# Slc2a8 Solute carrier family 2, facilitated glucose transporter member 8, Mus musculus

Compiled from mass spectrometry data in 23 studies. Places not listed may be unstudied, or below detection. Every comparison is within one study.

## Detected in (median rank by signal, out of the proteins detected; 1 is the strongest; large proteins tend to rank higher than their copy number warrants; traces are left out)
MIN6 cells: no. 1200 of 8300 (1 study)
liver-recruited macrophages: no. 2000 of 4600 (1 study)
round spermatids: no. 2700 of 6100 (2 studies, 2400 to 3100)
cortex: no. 2900 of 6700 (1 study)
microglia: no. 3500 of 6200 (2 studies, 600 to 6400)
testis: no. 4700 of 8400 (1 study)
hippocampal neurons: no. 4800 of 8000 (1 study)
visceral adipose tissue: no. 5400 of 8700 (1 study)
brown adipose tissue: no. 5300 of 7900 (1 study)
subcutaneous adipose tissue: no. 5600 of 8700 (1 study)

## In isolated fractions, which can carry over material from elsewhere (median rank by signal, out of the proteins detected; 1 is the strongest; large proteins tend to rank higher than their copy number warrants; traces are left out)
embryonic fibroblasts, membranes: no. 470 of 3700 (1 study)

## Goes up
6-AN/Cys@ZIF-8 (24 h) vs untreated, in mouse Hepa1-6 hepatoma cells: 1.6-fold (n=4)
Cln3Δex7/8 homozygous vs control, at 3 months of age, in acutely isolated (CD11b MACS) microglia from mice: 2.1-fold (n=5)
Cln3Δex7/8 homozygous vs control, at 12 months of age, in acutely isolated (CD11b MACS) microglia from mice: 1.9-fold (n=4)
early diplotene vs late pachytene spermatocytes, in sorted male germ cells from mouse testis: 6.1-fold (n=3)
cold (5 °C) vs thermoneutral (30 °C), 3 weeks, in subcutaneous white adipose tissue of male C57BL/6J mice: 2.4-fold (n=5)

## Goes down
obese vs lean mice, ultracentrifugation-isolated AdEVs, in adipocyte-derived extracellular vesicles from epididymal white adipose tissue of male C57BL/6J mice, isolated by ultracentrifugation: 1.9-fold (n=4)
FOXK1 overexpression vs empty vector, both activated with CD3/CD28 for 48 h, in primary CD4+ T cells from mice transduced with a Foxk1 vector vs primary CD4+ T cells from mice transduced with an empty vector: 1.5-fold (n=4)
medium from Atg7 knockout adipocytes vs medium from wild type adipocytes, both on high-fat diet, in medium conditioned for 24 h by gonadal white adipose tissue adipocytes from high-fat-diet-fed mice: 1.6-fold (n=4)
hepatocyte Tsc1 knockout with RagA GTP vs wild type, in livers of adult female mice after 24 h fasting: 1.3-fold (n=4)
high-fat diet vs normal chow diet, in liver of mice: 1.6-fold (n=8)
IgE and IL-33 vs untreated, in cultured primary mouse mast cells: 1.8-fold (n=4)
IFN-γ activation vs resting, in phagosomes isolated from RAW264.7 mouse macrophages: 3.3-fold (n=3)

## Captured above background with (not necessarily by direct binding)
LysoTag lysosome IP vs mock IP, wild-type VPS35, in anti-HA pull-downs from immortalized mouse embryonic fibroblasts: quantified only in WT lysosome IP (n=6)
LysoTag lysosome IP vs mock IP, VPS35 D620N, in anti-HA pull-downs from immortalized mouse embryonic fibroblasts: quantified only in D620N lysosome IP (n=6)
LysoTag (L+) lysosome IP vs control (L-) IP, in lysosome immunoprecipitates from liver of adult mice: 68-fold (n=3)